Title: A0A0K8RJ68 (Putative medium-chain acyl-coa dehydrogenase), Ixodes ricinus

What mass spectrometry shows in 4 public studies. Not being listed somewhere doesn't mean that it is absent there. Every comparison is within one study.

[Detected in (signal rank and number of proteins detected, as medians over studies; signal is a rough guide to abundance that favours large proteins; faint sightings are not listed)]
midgut — no. 130 of 810 (4 studies, 72 to 180)

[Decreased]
two days of feeding vs unfed [midgut of Ixodes ricinus nymphs]: 3.3× (n=3)
fully fed vs unfed [midgut of Ixodes ricinus nymphs]: 3.3× (n=3)
3 days of feeding vs unfed [midgut of adult female Ixodes ricinus ticks]: 2.8× (n=3)
5 days of feeding vs unfed [midgut of adult female Ixodes ricinus ticks]: 6.2× (n=3)
4 days after detachment vs unfed [midgut of adult female Ixodes ricinus ticks]: 18× (n=3)
11 days after detachment vs unfed [midgut of adult female Ixodes ricinus ticks]: 8.2× (n=3)